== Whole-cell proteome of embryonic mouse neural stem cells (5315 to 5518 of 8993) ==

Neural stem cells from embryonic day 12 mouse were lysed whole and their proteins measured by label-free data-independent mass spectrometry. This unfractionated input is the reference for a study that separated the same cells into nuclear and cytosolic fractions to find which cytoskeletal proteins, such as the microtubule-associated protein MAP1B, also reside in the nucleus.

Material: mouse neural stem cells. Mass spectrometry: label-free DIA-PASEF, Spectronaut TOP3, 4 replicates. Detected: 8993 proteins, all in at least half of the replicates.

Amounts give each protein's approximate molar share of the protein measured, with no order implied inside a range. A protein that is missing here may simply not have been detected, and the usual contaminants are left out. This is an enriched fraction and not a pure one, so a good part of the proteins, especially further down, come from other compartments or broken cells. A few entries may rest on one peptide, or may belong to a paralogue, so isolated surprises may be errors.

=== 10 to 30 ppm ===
Abcb10 (ATP-binding cassette sub-family B member 10, mitochondrial): annotated in: mitochondrion; Abhd11 (sn-1-specific diacylglycerol lipase ABHD11): annotated in: mitochondrion; Abhd4 ((Lyso)-N-acylphosphatidylethanolamine lipase); Acot2 (Acyl-coenzyme A thioesterase 2, mitochondrial): annotated in: mitochondrion; Akap1 (A-kinase anchor protein 1, mitochondrial): annotated in: mitochondrion and endoplasmic reticulum; Aktip (AKT-interacting protein): annotated in: cytoplasm and cell membrane; Als2 (Alsin); Arhgap10 (Rho GTPase-activating protein 10): annotated in: cytoplasm and perinuclear region; Arl5b (ADP-ribosylation factor-like protein 5B); Arsa (Arylsulfatase A): annotated in: endoplasmic reticulum and lysosome; Atg12 (Ubiquitin-like protein ATG12): annotated in: cytoplasm and preautophagosomal structure membrane; Atg2b (Autophagy-related protein 2 homolog B): annotated in: preautophagosomal structure membrane and lipid droplet; Atp6ap1 (V-type proton ATPase subunit S1): annotated in: endoplasmic reticulum and cytoplasmic vesicle; Atp6v0a2 (V-type proton ATPase 116 kDa subunit a 2): annotated in: cell membrane and endosome membrane; Atraid (All-trans retinoic acid-induced differentiation factor): annotated in: nucleus and cell membrane; Aup1 (Lipid droplet-regulating VLDL assembly factor AUP1): annotated in: endoplasmic reticulum and lipid droplet; Bak1 (Bcl-2 homologous antagonist/killer): annotated in: mitochondrion; Bloc1s1 (Biogenesis of lysosome-related organelles complex 1 subunit 1): annotated in: mitochondrion and cytoplasm.
Bola1 (BolA-like protein 1): annotated in: mitochondrion; Camk2d (Calcium/calmodulin-dependent protein kinase type II subunit delta): annotated in: cell membrane and sarcolemma; Cant1 (Soluble calcium-activated nucleotidase 1): annotated in: endoplasmic reticulum and Golgi; Ccdc186 (Coiled-coil domain-containing protein 186); Ccnt2 (Cyclin-T2): annotated in: cytoplasm and perinuclear region; Ccp110 (Centriolar coiled-coil protein of 110 kDa): annotated in: cytoplasm and cytoskeleton; Cd99l2 (CD99 antigen-like protein 2): annotated in: cell membrane and cell junction; Cdc42bpa (Serine/threonine-protein kinase MRCK alpha): annotated in: cytoplasm and cell projection; Cdh4 (Cadherin-4): annotated in: cell membrane; Cenpa (Histone H3-like centromeric protein A): annotated in: nucleus and chromosome; Chrac1 (Chromatin accessibility complex protein 1): annotated in: nucleus; Clasrp (CLK4-associating serine/arginine rich protein): annotated in: nucleus and nucleoplasm; Cmtm4 (CKLF-like MARVEL transmembrane domain-containing protein 4): annotated in: membrane; Cwf19l2 (CWF19-like protein 2); D3Ertd751e (UPF0462 protein C4orf33 homolog); Dcaf11 (DDB1- and CUL4-associated factor 11); Dennd5b (DENN domain-containing protein 5B): annotated in: membrane; Dipk2a (Divergent protein kinase domain 2A): annotated in: Golgi and cytoplasmic vesicle.
Dmd (Dystrophin): annotated in: cell membrane and sarcolemma; Dnal1 (Dynein axonemal light chain 1): annotated in: cytoplasm and cytoskeleton; Dnttip2 (Deoxynucleotidyltransferase terminal-interacting protein 2): annotated in: nucleus and nucleolus; Dph5 (Diphthine methyl ester synthase); Ebp (3-beta-hydroxysteroid-Delta(8),Delta(7)-isomerase): annotated in: endoplasmic reticulum and nucleus; Engase (Cytosolic endo-beta-N-acetylglucosaminidase): annotated in: cytoplasm and cytosol; Epb41l1 (Band 4.1-like protein 1): annotated in: cytoplasm and cytoskeleton; Ergic2 (Endoplasmic reticulum-Golgi intermediate compartment protein 2): annotated in: endoplasmic reticulum and Golgi; Fam210b (Protein FAM210B, mitochondrial): annotated in: mitochondrion; Fli1 (Friend leukemia integration 1 transcription factor): annotated in: nucleus; Flnc (Filamin-C): annotated in: cytoplasm and membrane; Flot2 (Flotillin-2): annotated in: cell membrane and membrane; Foxn3 (Forkhead box protein N3): annotated in: nucleus; Fuca1 (Tissue alpha-L-fucosidase): annotated in: lysosome; Fv1 (Friend virus susceptibility protein 1); Gabarapl1 (Gamma-aminobutyric acid receptor-associated protein-like 1): annotated in: cytoplasmic vesicle and autophagosome; Garem2 (GRB2-associated and regulator of MAPK protein 2); Gatm (Glycine amidinotransferase, mitochondrial): annotated in: mitochondrion.
Gm2a (Ganglioside GM2 activator): annotated in: lysosome; Gna12 (Guanine nucleotide-binding protein subunit alpha-12): annotated in: cell membrane and lateral cell membrane; Gng12 (Guanine nucleotide-binding protein G(I)/G(S)/G(O) subunit gamma-12): annotated in: cell membrane; Gnpda2 (Glucosamine-6-phosphate deaminase 2): annotated in: cytoplasm; Gorasp1 (Golgi reassembly-stacking protein 1): annotated in: Golgi; Gpatch1 (G patch domain-containing protein 1); Grm1 (Metabotropic glutamate receptor 1): annotated in: cell membrane and postsynaptic cell membrane; Hes1 (Transcription factor HES-1): annotated in: nucleus; Hip1r (Huntingtin-interacting protein 1-related protein): annotated in: cytoplasm and perinuclear region; Hjurp (Holliday junction recognition protein): annotated in: nucleus and nucleolus; Hsd17b7 (3-keto-steroid reductase/17-beta-hydroxysteroid dehydrogenase 7): annotated in: endoplasmic reticulum; Hspg2 (Basement membrane-specific heparan sulfate proteoglycan core protein): annotated in: secreted and extracellular space; Incenp (Inner centromere protein): annotated in: chromosome and centromere; Inpp4a (Inositol polyphosphate-4-phosphatase type I A): annotated in: early endosome membrane and recycling endosome membrane; Kat2a (Histone acetyltransferase KAT2A): annotated in: nucleus and chromosome; Kctd1 (BTB/POZ domain-containing protein KCTD1): annotated in: nucleus; Khnyn (Protein KHNYN); Krit1 (Krev interaction trapped protein 1): annotated in: cytoplasm and cytoskeleton.
Kyat1 (Kynurenine--oxoglutarate transaminase 1): annotated in: cytoplasm and cytosol; Lemd3 (Inner nuclear membrane protein Man1): annotated in: nucleus; Lin9 (Protein lin-9 homolog): annotated in: nucleus and nucleoplasm; Lrrc4b (Leucine-rich repeat-containing protein 4B): annotated in: membrane and presynaptic cell membrane; Lto1 (Protein LTO1 homolog): annotated in: nucleus; Malsu1 (Mitochondrial assembly of ribosomal large subunit protein 1): annotated in: mitochondrion; Mboat7 (Membrane-bound acylglycerophosphatidylinositol O-acyltransferase MBOAT7): annotated in: endoplasmic reticulum; Mcrs1 (Microspherule protein 1): annotated in: nucleus and nucleolus; Meis2 (Homeobox protein Meis2): annotated in: nucleus and cytoplasm; Mettl23 (Histone-arginine methyltransferase METTL23): annotated in: nucleus and cytoplasm; Mief1 (Mitochondrial dynamics protein MID51): annotated in: mitochondrion; Mrpl23 (Large ribosomal subunit protein uL23m): annotated in: mitochondrion; Mrpl27 (Large ribosomal subunit protein bL27m): annotated in: mitochondrion; Mrps16 (Small ribosomal subunit protein bS16m): annotated in: mitochondrion; Mthfr (Methylenetetrahydrofolate reductase (NADPH)); Mtnd5 (NADH-ubiquinone oxidoreductase chain 5): annotated in: mitochondrion; Mtss1 (Protein MTSS 1): annotated in: cytoplasm and cytoskeleton; Myt1 (Myelin transcription factor 1): annotated in: nucleus.
Ndufa1 (NADH dehydrogenase [ubiquinone] 1 alpha subcomplex subunit 1): annotated in: mitochondrion; Nid2 (Nidogen-2): annotated in: secreted and extracellular space; Notch1 (Neurogenic locus notch homolog protein 1): annotated in: cell membrane and late endosome membrane; Nqo2 (Ribosyldihydronicotinamide dehydrogenase [quinone]): annotated in: cytoplasm; Nsd3 (Histone-lysine N-methyltransferase NSD3): annotated in: nucleus and chromosome; Nsmaf (Protein FAN); Nubpl (Iron-sulfur cluster transfer protein NUBPL): annotated in: mitochondrion; Orc2 (Origin recognition complex subunit 2): annotated in: nucleus; P3h3 (Prolyl 3-hydroxylase 3): annotated in: endoplasmic reticulum; Pank4 (4'-phosphopantetheine phosphatase): annotated in: cytoplasm; Pard6g (Partitioning defective 6 homolog gamma): annotated in: cytoplasm and cell membrane; Paxip1 (PAX-interacting protein 1): annotated in: nucleus and chromosome; Pcnt (Pericentrin): annotated in: cytoplasm and cytoskeleton; Pfkp (ATP-dependent 6-phosphofructokinase, platelet type): annotated in: cytoplasm; Phlpp1 (PH domain leucine-rich repeat-containing protein phosphatase 1): annotated in: cytoplasm and membrane; Piga (Phosphatidylinositol N-acetylglucosaminyltransferase subunit A): annotated in: endoplasmic reticulum; Pip5k1a (Phosphatidylinositol 4-phosphate 5-kinase type-1 alpha): annotated in: cell membrane and cytoplasm; Pip5k1c (Phosphatidylinositol 4-phosphate 5-kinase type-1 gamma): annotated in: cell membrane and endomembrane system.
Pja2 (E3 ubiquitin-protein ligase Praja-2): annotated in: cytoplasm and cell membrane; Plekhh1 (Pleckstrin homology domain-containing family H member 1); Plppr3 (Phospholipid phosphatase-related protein type 3): annotated in: membrane; Pml (Protein PML): annotated in: nucleus and nucleoplasm; Pms2 (Mismatch repair endonuclease PMS2): annotated in: nucleus; Poli (DNA polymerase iota): annotated in: nucleus; Polr3e (DNA-directed RNA polymerase III subunit RPC5): annotated in: nucleus; Pomk (Protein O-mannose kinase): annotated in: endoplasmic reticulum; Pomp (Proteasome maturation protein): annotated in: cytoplasm and cytosol; Ppm1e (Protein phosphatase 1E): annotated in: nucleus and cytoplasm; Ppp2r2b (Serine/threonine-protein phosphatase 2A 55 kDa regulatory subunit B beta isoform): annotated in: cytoplasm and cytoskeleton; Ppp6r2 (Serine/threonine-protein phosphatase 6 regulatory subunit 2): annotated in: cytoplasm; Ppt2 (Lysosomal thioesterase PPT2): annotated in: lysosome; Prdm6 (Putative histone-lysine N-methyltransferase PRDM6): annotated in: nucleus; Prkaa2 (5'-AMP-activated protein kinase catalytic subunit alpha-2): annotated in: cytoplasm and nucleus; Prodh (Proline dehydrogenase 1, mitochondrial): annotated in: mitochondrion; Prr11 (Proline-rich protein 11): annotated in: cytoplasm; Pura (Transcriptional activator protein Pur-alpha): annotated in: nucleus.
Q8BGC1 (UPF0489 protein C5orf22 homolog); Rab22a (Ras-related protein Rab-22A): annotated in: endosome membrane and cell membrane; Ralgps2 (Ras-specific guanine nucleotide-releasing factor RalGPS2): annotated in: cytoplasm and cell membrane; Ranbp17 (Ran-binding protein 17): annotated in: cytoplasm and nucleus; Rangrf (Ran guanine nucleotide release factor): annotated in: nucleus and cytoplasm; Rb1cc1 (RB1-inducible coiled-coil protein 1): annotated in: nucleus and cytoplasm; Rbck1 (RanBP-type and C3HC4-type zinc finger-containing protein 1); Rcan1 (Calcipressin-1); Reep2 (Receptor expression-enhancing protein 2): annotated in: membrane; Relb (Transcription factor RelB): annotated in: nucleus and cytoplasm; Rint1 (RAD50-interacting protein 1): annotated in: cytoplasm and endoplasmic reticulum; Riok3 (Serine/threonine-protein kinase RIO3): annotated in: cytoplasm; Rnf14 (E3 ubiquitin-protein ligase RNF14): annotated in: cytoplasm and nucleus; Rnf213 (E3 ubiquitin-protein ligase RNF213): annotated in: cytoplasm and cytosol; Romo1 (Reactive oxygen species modulator 1): annotated in: mitochondrion; Rps6ka6 (Ribosomal protein S6 kinase alpha-6): annotated in: cytoplasm and cytosol; Rsrc1 (Serine/Arginine-related protein 53): annotated in: nucleus and cytoplasm; Rtkn2 (Rhotekin-2).
Rundc1 (RUN domain-containing protein 1); Saysd1 (SAYSvFN domain-containing protein 1): annotated in: endoplasmic reticulum and cytoplasmic vesicle membrane; Serinc1 (Serine incorporator 1): annotated in: endoplasmic reticulum; Shroom3 (Protein Shroom3): annotated in: cell junction and adherens junction; Sil1 (Nucleotide exchange factor SIL1): annotated in: endoplasmic reticulum; Ska2 (SKA complex subunit 2): annotated in: cytoplasm and cytoskeleton; Slc30a1 (Proton-coupled zinc antiporter SLC30A1): annotated in: cell membrane and basolateral cell membrane; Slc39a11 (Zinc transporter ZIP11): annotated in: cell membrane and nucleus; Smyd4 (Protein-lysine N-methyltransferase SMYD4): annotated in: nucleus and cytoplasm; Snupn (Snurportin-1): annotated in: nucleus and cytoplasm; Snx18 (Sorting nexin-18): annotated in: endomembrane system and endosome membrane; Snx24 (Sorting nexin-24): annotated in: cytoplasmic vesicle membrane; Sp9 (Transcription factor Sp9): annotated in: nucleus; Sptb (Spectrin beta chain, erythrocytic): annotated in: cytoplasm and cytoskeleton; Stambp (STAM-binding protein): annotated in: nucleus and membrane; Stk11 (Serine/threonine-protein kinase STK11): annotated in: nucleus and cytoplasm; Stx18 (Syntaxin-18): annotated in: endoplasmic reticulum and Golgi; Stx4 (Syntaxin-4): annotated in: cell membrane and cell projection.
Stxbp2 (Syntaxin-binding protein 2); Tab2 (TGF-beta-activated kinase 1 and MAP3K7-binding protein 2): annotated in: membrane and endosome membrane; Tead1 (Transcriptional enhancer factor TEF-1): annotated in: nucleus; Tefm (Transcription elongation factor, mitochondrial): annotated in: mitochondrion; Terf1 (Telomeric repeat-binding factor 1): annotated in: nucleus and chromosome; Timm10b (Mitochondrial import inner membrane translocase subunit Tim10 B): annotated in: mitochondrion; Tmem167b (Protein kish-B): annotated in: Golgi; Tmem242 (Transmembrane protein 242): annotated in: mitochondrion; Tmem260 (Protein O-mannosyl-transferase TMEM260): annotated in: endoplasmic reticulum; Tmem65 (Transmembrane protein 65): annotated in: cell membrane and mitochondrion; Tmem70 (Transmembrane protein 70, mitochondrial): annotated in: mitochondrion; Tpk1 (Thiamine pyrophosphokinase 1); Tppp (Tubulin polymerization-promoting protein): annotated in: Golgi and cytoplasm; Trim44 (Tripartite motif-containing protein 44); Triobp (TRIO and F-actin-binding protein): annotated in: nucleus and cytoplasm; Trmu (Mitochondrial tRNA-specific 2-thiouridylase 1): annotated in: mitochondrion; Tsc22d1 (TSC22 domain family protein 1): annotated in: cytoplasm and nucleus; Tspan13 (Tetraspanin-13): annotated in: membrane.
Tspyl4 (Testis-specific Y-encoded-like protein 4); Tsr3 (18S rRNA aminocarboxypropyltransferase): annotated in: cytoplasm; Ttyh1 (Protein tweety homolog 1): annotated in: cell membrane; Uaca (Uveal autoantigen with coiled-coil domains and ankyrin repeats): annotated in: nucleus and cytoplasm; Ube2j1 (Ubiquitin-conjugating enzyme E2 J1): annotated in: endoplasmic reticulum; Ube2q2 (Ubiquitin-conjugating enzyme E2 Q2): annotated in: cytoplasm; Vamp8 (Vesicle-associated membrane protein 8): annotated in: lysosome and late endosome membrane; Vhl (von Hippel-Lindau disease tumor suppressor): annotated in: cytoplasm and cell membrane; Vps13b (Intermembrane lipid transfer protein VPS13B): annotated in: recycling endosome membrane and cytoplasmic vesicle; Vps8 (Vacuolar protein sorting-associated protein 8 homolog); Vrk3 (Serine/threonine-protein kinase VRK3): annotated in: nucleus and cytoplasm; Wdcp (WD repeat and coiled-coil-containing protein); Wdr13 (WD repeat-containing protein 13): annotated in: nucleus; Wdr44 (WD repeat-containing protein 44): annotated in: cytoplasm and cytosol; Wipf1 (WAS/WASL-interacting protein family member 1): annotated in: cytoplasmic vesicle and cytoplasm; Zc3hav1 (Zinc finger CCCH-type antiviral protein 1): annotated in: cytoplasm and nucleus; Zdhhc3 (Palmitoyltransferase ZDHHC3): annotated in: Golgi; Zfp57 (Zinc finger protein 57): annotated in: nucleus.
Zfyve1 (Zinc finger FYVE domain-containing protein 1): annotated in: Golgi and endoplasmic reticulum; Znf106 (Zinc finger protein 106): annotated in: nucleus and nucleolus; Znf143 (Zinc finger protein 143): annotated in: nucleus; Znf423 (Zinc finger protein 423): annotated in: nucleus; Znf574 (Zinc finger protein 574): annotated in: nucleus; Znf830 (Zinc finger protein 830): annotated in: nucleus and chromosome.